**SLIT-ROBO Rho GTPase-activating protein 2 (SRGAP2) in Homo sapiens [O75044] (entries 1 to 272 of 544)**

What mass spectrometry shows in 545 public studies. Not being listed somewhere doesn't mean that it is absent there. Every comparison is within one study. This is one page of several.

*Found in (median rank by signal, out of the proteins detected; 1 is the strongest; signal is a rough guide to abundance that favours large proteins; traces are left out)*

- cultured breast cell line: #580 of 6900 (1 study)
- Burkitt lymphoma tumor: #580 of 4900 (1 study)
- prefrontal cortex: #820 of 8500 (1 study)
- MD55A3 cells: #820 of 7700 (1 study)
- hippocampal graft (Homo sapiens with Mus musculus): #830 of 7600 (1 study)
- GSC456 glioblastoma stem cells: #800 of 7000 (1 study)
- glomerulus: #600 of 2900 (2 studies, 490 to 710)
- LM2 cells: #1100 of 7400 (1 study)
- cortical organoids: #930 of 4900 (3 studies, 820 to 1200)
- THP-1 macrophages (Homo sapiens with Vaccinia virus): #1200 of 7200 (1 study)
- iPSC-derived astrocytes (Homo sapiens with JC polyomavirus): #1200 of 7600 (1 study)
- Purkinje cells: #920 of 3400 (1 study)
- iPSC-derived neuronal cells: #1400 of 7600 (1 study)
- cortical plate: #840 of 2600 (1 study)
- iPSC-derived neural cells: #1500 of 8300 (1 study)
- BT-20 cells: #1500 of 8100 (1 study)
- NCI-H929 cells: #1600 of 8500 (1 study)
- KBM-7 cells: #1500 of 7500 (1 study)
- midbrain organoids: #1200 of 4400 (2 studies, 890 to 1500)
- MEL202 R625G-DEG cells: #1600 of 7900 (1 study)
- OCI-Ly1 cells: #1600 of 7900 (1 study)
- CA1 region of hippocampus: #1300 of 5300 (1 study)
- cerebellum: #1100 of 3700 (4 studies, 360 to 1400)
- AML cells: #1400 of 6200 (2 studies, 500 to 2400)
- ARPE-19 cells: #1700 of 8300 (1 study)
- iPSC-derived myoblasts: #1400 of 5700 (1 study)
- placenta barrier model: #1600 of 7000 (1 study)
- hippocampus: #1300 of 4200 (3 studies, 800 to 2000)
- renal proximal tubular epithelial cells (Homo sapiens with BK polyomavirus): #1700 of 7500 (1 study)
- renal proximal tubular epithelial cells: #1700 of 7500 (1 study)
- THP-1 macrophages: #1400 of 4900 (5 studies, 1100 to 1600)
- perirhinal cortex: #1400 of 4900 (1 study)
- NALM-6 cells: #1800 of 8100 (1 study)
- MDA-MB-231-LM2 cells: #1500 of 5600 (1 study)
- iPSC-derived neurons: #1700 of 6800 (4 studies, 1400 to 4500)
- K029A cells: #1700 of 6600 (1 study)
- RC-K8 cells: #1800 of 7800 (1 study)
- SEM cells: #1900 of 8100 (1 study)
- OCI-AML2 cells: #1500 of 5200 (2 studies, 1300 to 1700)
- lentoid bodies: #2000 of 8700 (1 study)
- premotor cortex: #1300 of 3700 (1 study)
- medulloblastoma tumor: #2000 of 8300 (1 study)
- entorhinal cortex: #1500 of 4800 (1 study)
- HFFF-TERT fibroblasts: #1800 of 6900 (2 studies, 1600 to 2100)
- HFFF-TERT fibroblasts (Homo sapiens with Vaccinia virus): #1800 of 6900 (2 studies, 1600 to 2100)
- medulloblastoma: #1900 of 7700 (2 studies, 1900 to 2000)
- A-498 cells: #1900 of 7400 (1 study)
- luminal progenitor cells: #1700 of 5800 (1 study)
- JJN-3 cells: #2100 of 8400 (1 study)
- BT-549 cells: #1900 of 7000 (3 studies, 1100 to 2200)
- NB1 cells: #2100 of 8300 (2 studies, 1300 to 2900)
- WM239A cells: #2000 of 7200 (1 study)
- iPSC-derived microglia: #1900 of 6700 (2 studies, 1300 to 2600)
- fibroblasts (Homo sapiens with Murine respirovirus): #2000 of 7300 (1 study)
- T-ALL cells: #2000 of 7500 (1 study)
- UPMM2 cells: #1300 of 3000 (1 study)
- pleura: #1800 of 5500 (1 study)
- Ewing sarcoma xenograft tumors (Homo sapiens with Mus musculus): #1800 of 5600 (1 study)
- HCCLM3 cells: #1900 of 5800 (1 study)
- bronchial epithelial cells: #1800 of 5500 (1 study)
- bronchial epithelial cells (Homo sapiens with Severe acute respiratory syndrome coronavirus 2): #1800 of 5400 (1 study)
- HFFF-TERT fibroblasts (Homo sapiens with Human betaherpesvirus 5): #2100 of 7000 (2 studies, 2000 to 2100)
- cerebral cortex: #1900 of 5500 (4 studies, 1500 to 2300)
- A375 cells: #2000 of 6000 (12 studies, middle half 1600 to 2600)
- induced neurons: #2200 of 7600 (3 studies, 1500 to 3500)
- SNU-423 cells: #2000 of 6600 (1 study)
- SKM-1 cells: #1900 of 6000 (1 study)
- HFFF2 cells: #2100 of 6700 (1 study)
- UPMD2 cells: #1400 of 3200 (1 study)
- cervical squamous cell carcinoma cells: #2000 of 6300 (1 study)
- mesangial cells: #2100 of 6800 (1 study)
- U-87 MG cells: #2200 of 7400 (3 studies, 1500 to 4500)
- bronchial epithelial cells (Homo sapiens with Severe acute respiratory syndrome-related coronavirus): #1900 of 5400 (1 study)
- OCI-AML5 cells: #2000 of 5900 (1 study)
- head and neck squamous cell carcinoma tumor: #2500 of 9200 (1 study)
- ventricular zone: #1300 of 2600 (1 study)
- SIG-M5 cells: #2000 of 5800 (1 study)
- Mono-Mac-6 cells: #2000 of 6000 (1 study)
- D283 Med cells: #2600 of 9600 (1 study)
- OCI-AML3 cells: #1700 of 4300 (3 studies, 1300 to 1800)
- temporal cortex: #1800 of 4800 (2 studies)
- white matter: #2200 of 6900 (1 study)
- frontal cortex: #1700 of 4100 (3 studies, 1500 to 2600)
- U1 cells (Homo sapiens with Human immunodeficiency virus 1): #2100 of 6400 (1 study)
- THP-1 cells (Homo sapiens with Mycobacterium marinum): #1500 of 3100 (1 study)
- pluripotent stem cell-derived neurons: #1700 of 4100 (1 study)
- cardiac organoids: #2200 of 6600 (1 study)
- neurons: #2000 of 5800 (1 study)
- 1BR3-hTERT cells: #2300 of 7400 (1 study)
- MCF7 and T47D cells: #2300 of 7400 (1 study)
- neural stem cells: #2500 of 8400 (2 studies, 2100 to 2900)
- HFFF-TERT fibroblasts (Homo sapiens with human cytomegalovirus): #2100 of 5800 (1 study)
- kidney tubular epithelial cells: #2600 of 9200 (1 study)
- brain organoids (Homo sapiens with Oropouche virus): #2000 of 5200 (1 study)
- COR-L24 cells: #2500 of 8500 (1 study)
- Ishikawa cells: #2300 of 6800 (1 study)
- UPMM3 cells: #1600 of 3200 (1 study)
- giant cell tumor of bone cells: #2300 of 7000 (1 study)
- MelJuSo cells: #2300 of 6700 (1 study)
- OECM-1 cells: #2300 of 6700 (1 study)
- MM6 cells: #2100 of 5900 (1 study)
- Flp-In T-REx 293 cells: #2500 of 8300 (1 study)
- iPSC-derived cortical neurons: #2100 of 5500 (2 studies, 620 to 3500)
- U-937 cells: #2200 of 6100 (4 studies, 1700 to 2600)
- osteoblasts: #2400 of 7100 (1 study)
- MDA-MB-231 cells: #2200 of 5900 (17 studies, middle half 1900 to 2500)
- HT-1080 cells: #2600 of 8500 (2 studies, 2600 to 2700)
- pericytes (Homo sapiens with Severe acute respiratory syndrome coronavirus 2): #2300 of 6500 (1 study)
- 3D bone model: #1700 of 3300 (1 study)
- ovarian clear cell carcinoma cells: #2300 of 6100 (1 study)
- MRC-5 cells: #2200 of 5900 (1 study)
- GAMG cells: #2400 of 7000 (2 studies, 2400 to 2500)
- substantia nigra: #2100 of 5000 (2 studies, 1900 to 2200)
- SeAx cells: #1700 of 3500 (1 study)
- NLF cells: #1800 of 3600 (1 study)
- pericytes (Homo sapiens with Human immunodeficiency virus 1 with Severe acute respiratory syndrome coronavirus 2): #2400 of 6500 (1 study)
- iPSC-derived macrophages: #2500 of 7200 (2 studies, 1800 to 3200)
- blood outgrowth endothelial cells: #2700 of 8300 (1 study)
- melanoma: #2600 of 7400 (2 studies, 2100 to 3000)
- SW1990 cells: #2500 of 7000 (1 study)
- brain: #2000 of 4700 (5 studies, 1800 to 2900)
- osteosarcoma cells: #2500 of 7100 (1 study)
- KURAMOCHI cells: #2100 of 5100 (1 study)
- double-positive cells: #2300 of 5800 (1 study)
- SH-SY5Y cells: #2700 of 8000 (8 studies, middle half 2400 to 3300)
- MRC-5 cells (Homo sapiens with Simian adenovirus Y25 with Severe acute respiratory syndrome coronavirus 2): #2300 of 5900 (1 study)
- foreskin fibroblasts: #2900 of 9000 (1 study)
- embryoid bodies: #2900 of 9000 (1 study)
- A2780 cells: #2600 of 7300 (3 studies, 2600 to 3600)
- bone marrow mesenchymal stem cells: #2300 of 5500 (2 studies, 2100 to 2400)
- SaOS-2 cells: #2600 of 7000 (1 study)
- tumor pericytes: #2300 of 5600 (1 study)
- NBL-S cells: #1900 of 3900 (1 study)
- HUVEC: #2900 of 8500 (3 studies, 2200 to 3000)
- LNCaP AI cells: #2600 of 6700 (1 study)
- Kasumi-1 cells: #2200 of 5000 (2 studies, 2200 to 2300)
- differentiated neural progenitor cells: #2400 of 5900 (1 study)
- embryonic stem cells: #3000 of 9000 (3 studies, 2300 to 3400)
- telencephalic organoids: #2400 of 5900 (1 study)
- blood neutrophils: #2100 of 4500 (2 studies, 1600 to 2600)
- T24 cells: #2800 of 7700 (2 studies, 2400 to 3100)
- Panc 10.05 cells: #2300 of 5500 (1 study)
- pancreatic duct-like organoids: #2000 of 3900 (1 study)
- MDA-MB-468 cells: #2600 of 6700 (3 studies, 1800 to 3100)
- IGROV1 cells: #2300 of 5200 (1 study)
- SW480 cells: #2600 of 6900 (7 studies, 1800 to 3200)
- cardiac endothelial cells: #2900 of 8400 (1 study)
- cultured adipocytes: #2500 of 6000 (1 study)
- SK-OV-3 cells: #2200 of 4900 (1 study)
- CHME3 cells: #2000 of 3800 (1 study)
- cancer cell lines: #2700 of 6900 (2 studies, 1700 to 3700)
- blood: #1900 of 3400 (1 study)
- NT2-D1 cells: #2300 of 5000 (1 study)
- PL-21 cells: #2500 of 5700 (1 study)
- HEL92.1.7 cells: #2500 of 5800 (1 study)
- kidney endothelial cells: #3000 of 8500 (1 study)
- LX-2 cells: #2800 of 7300 (2 studies, 2600 to 3000)
- ML-2 cells: #2500 of 5800 (1 study)
- endothelial cells: #2200 of 4300 (1 study)
- T cells: #2400 of 5300 (2 studies, 2200 to 2600)
- urothelial cells: #2900 of 7500 (1 study)
- brain endothelial cells: #3100 of 8500 (1 study)
- mesenchymal stem cells: #2700 of 6300 (1 study)
- dermal microvascular endothelial cells: #2700 of 6700 (2 studies, 2300 to 3200)
- aortic endothelial cells: #2600 of 6100 (2 studies, 2200 to 3100)
- MM.1S cells: #2700 of 6400 (4 studies, 1100 to 3300)
- urothelial cells (Homo sapiens with BK polyomavirus): #2900 of 7500 (1 study)
- SK-MEL-28 cells: #3500 of 11000 (1 study)
- lung endothelial cells: #3100 of 8500 (1 study)
- HFFF2 cells (Homo sapiens with Human betaherpesvirus 5): #2800 of 6800 (1 study)
- brain microvascular endothelial cells: #2400 of 4900 (5 studies, 2300 to 2600)
- iPSC-derived dopaminergic neurons: #3200 of 8800 (1 study)
- SK-MEL-147 cells: #3000 of 8000 (1 study)
- MIA PaCa-2 cells: #2700 of 6100 (4 studies, 1600 to 5000)
- T47D cells: #2600 of 5700 (4 studies, 1500 to 3700)
- glioma stem cells: #3200 of 8500 (2 studies, 3000 to 3300)
- EOL-1 cells: #2600 of 5900 (1 study)
- frontal lobe: #1900 of 3000 (1 study)
- coronary artery smooth muscle cells: #2100 of 3600 (2 studies, 1700 to 2400)
- MCF-7 cells: #2800 of 6700 (16 studies, middle half 2600 to 3500)
- neutrophils: #2200 of 3900 (2 studies, 1800 to 2600)
- pancreatic cancer cells: #2700 of 6300 (3 studies, 2300 to 3200)
- pericytes: #2800 of 6500 (1 study)
- liver endothelial cells: #3200 of 8400 (1 study)
- NB4 cells: #2700 of 6000 (1 study)
- U2OS cells: #3000 of 7500 (8 studies, middle half 2500 to 3400)
- aortic smooth muscle cells: #2500 of 5300 (1 study)
- QBI-293 cells: #2900 of 7000 (1 study)
- RKO cells: #3000 of 7300 (2 studies, 2700 to 3400)
- middle temporal gyrus: #2000 of 3200 (1 study)
- intermediate monocytes: #2300 of 4100 (1 study)
- endothelial colony forming cells: #3200 of 8300 (1 study)
- proximal tubular epithelial cells: #2800 of 6400 (1 study)
- trophoblast stem cells: #2600 of 5200 (2 studies, 1200 to 4000)
- sensorimotor cortex: #2000 of 3200 (1 study)
- AC16 cells (Homo sapiens with Severe acute respiratory syndrome coronavirus 2): #2400 of 4400 (1 study)
- UT-7 cells: #2700 of 5900 (1 study)
- OCI cells: #1900 of 2900 (1 study)
- cerebral organoids: #2900 of 6500 (6 studies, 1500 to 3100)
- PSN1 cells: #3400 of 8900 (1 study)
- K562 cells: #3000 of 7000 (14 studies, middle half 2600 to 3700)
- AGS cells: #2900 of 6500 (2 studies, 2400 to 3400)
- cultured cancer cells: #3300 of 8300 (1 study)
- myotubes: #2500 of 4800 (1 study)
- SK-BR-3 cells: #2700 of 5700 (2 studies, 1800 to 3600)
- breast tumor: #2700 of 5400 (2 studies, 1700 to 3600)
- liver sinusoidal endothelial cells: #3000 of 6800 (1 study)
- A549 cells: #3100 of 7300 (14 studies, middle half 2900 to 4300)
- Merkel cell carcinoma xenograft tumor (Homo sapiens with Mus musculus): #3800 of 11000 (1 study)
- Hep3B2.1-7 cells: #3000 of 6600 (1 study)
- 451Lu cells: #2300 of 4000 (1 study)
- subcutaneous adipose tissue: #2300 of 3900 (1 study)
- ME-1 cells: #2800 of 5800 (1 study)
- Hs 578T cells: #2800 of 5600 (2 studies, 1700 to 3800)
- skin fibroblasts: #2700 of 5100 (4 studies, 1700 to 5500)
- iPSC-derived cardiac cells: #3100 of 6800 (1 study)
- SET-2 cells: #2900 of 5900 (1 study)
- platelets: #2100 of 3100 (1 study)
- hESC-derived organoids: #3200 of 7200 (1 study)
- SCC13 cells: #2500 of 4400 (1 study)
- U251 cells: #3100 of 6600 (2 studies, 2300 to 3800)
- fibroblasts: #3200 of 7300 (3 studies, 2100 to 4100)
- OVSAHO cells: #2700 of 5000 (1 study)
- hTERT RPE-1 cells: #3400 of 7800 (2 studies, 2600 to 4100)
- articular chondrocytes: #3200 of 7200 (1 study)
- PNT1A cells: #2800 of 5300 (1 study)
- Ewing sarcoma cells: #3300 of 7300 (1 study)
- 22Rv1 cells: #3100 of 6700 (3 studies, 2900 to 3900)
- THP-1 cells: #3000 of 6000 (11 studies, middle half 2000 to 3400)
- HEK293T cells: #3200 of 7000 (22 studies, middle half 2700 to 3900)
- 1321N1 cells: #4000 of 11000 (1 study)
- ERα-CALUX cells: #2600 of 4700 (1 study)
- neural progenitor cells: #3300 of 7300 (3 studies, 2800 to 4000)
- AC16 cells: #3100 of 6500 (2 studies, 2700 to 3400)
- A375R cells: #2900 of 5600 (1 study)
- HFF-1 cells: #3300 of 7200 (2 studies, 3000 to 3500)
- synovial fibroblasts: #3000 of 6000 (1 study)
- KG-1 cells: #3000 of 6000 (1 study)
- JHOC-5 cells: #3200 of 6900 (2 studies, 2700 to 3800)
- lung: #3800 of 9800 (2 studies, 3200 to 4500)
- synovial membrane: #3200 of 7000 (1 study)
- BT-474 cells: #2900 of 5600 (3 studies, 2800 to 5500)
- HaCaT cells: #3600 of 8400 (3 studies, 3000 to 3900)
- A549 cells (Homo sapiens with Simian adenovirus Y25 with Severe acute respiratory syndrome coronavirus 2): #3100 of 6400 (1 study)
- adrenal gland: #2900 of 5600 (2 studies, 2500 to 3400)
- PANC-1 cells: #3500 of 7800 (3 studies, 2300 to 4000)
- ES-2 cells: #2700 of 4800 (1 study)
- SUM159PT cells: #3100 of 6400 (3 studies, 1800 to 4000)
- peripheral blood mononuclear cells: #3100 of 6300 (3 studies, 2900 to 4100)
- PC-3 cells: #3200 of 6600 (6 studies, 2600 to 4500)
- SK-N-BE(2) cells: #3200 of 6600 (2 studies, 2800 to 3600)
- lymphoma cell lines: #3800 of 9100 (1 study)
- MOLM-13 cells: #3500 of 7600 (2 studies, 2400 to 4600)
- cancer-associated fibroblasts: #3300 of 6700 (2 studies, 2800 to 3700)
- MV4-11 cells: #3300 of 7000 (4 studies, 2200 to 4000)
- blood platelets: #2600 of 4100 (1 study)
- HCT116 cells: #3400 of 7300 (12 studies, middle half 2800 to 4300)
- TT cells: #3600 of 8100 (1 study)
- MCF10A cells: #3400 of 7300 (4 studies, 1200 to 4000)
- OV81.2 cells: #3400 of 7200 (1 study)
- A549 cells (Homo sapiens with Influenza A virus): #3700 of 8600 (3 studies, 3000 to 4900)
- RCC4 cells: #3200 of 6300 (1 study)
- SNU-387 cells: #3200 of 6300 (2 studies, 2800 to 3600)
- HPAC cells: #3200 of 6100 (1 study)
- PLB-985 cells: #3100 of 5900 (1 study)
- bone marrow mesenchymal stromal cells: #3100 of 5800 (1 study)
- SW480 and SW620 cells: #2500 of 3700 (1 study)
- HUVEC-CS cells: #3100 of 5900 (1 study)
- RS4;11 cells: #3100 of 5800 (1 study)
- patient-derived glioblastoma cells: #2600 of 4100 (1 study)
- SK-MEL-2 cells: #3300 of 6600 (1 study)
- KG-1a cells: #3100 of 6000 (1 study)